Cavia porcellus RPS6KA5 (Ribosomal protein S6 kinase)

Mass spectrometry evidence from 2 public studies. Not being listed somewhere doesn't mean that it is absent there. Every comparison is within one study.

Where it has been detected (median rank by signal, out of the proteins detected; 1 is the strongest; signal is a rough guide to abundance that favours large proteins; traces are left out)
* retina: no. 2000 of 6600 (1 study)
* choroid: no. 4600 of 6700 (1 study)

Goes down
* aortic constriction plus isoproterenol heart failure vs sham control — left ventricle free wall of guinea pig hearts — 1.8× (n=4)